# Rhizobium favelukesii dme Malate dehydrogenase (Oxaloacetate-decarboxylating)(NADP+)

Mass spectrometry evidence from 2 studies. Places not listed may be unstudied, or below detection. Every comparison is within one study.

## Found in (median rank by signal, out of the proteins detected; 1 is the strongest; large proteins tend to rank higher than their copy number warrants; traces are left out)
• cultured cells	#740 of 3300 (1 study)

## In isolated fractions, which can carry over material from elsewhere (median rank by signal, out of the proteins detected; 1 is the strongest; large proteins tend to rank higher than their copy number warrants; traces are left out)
• cultured cells, cytosol	#120 of 1800 (1 study)
• cultured cells, membranes	#550 of 2800 (1 study)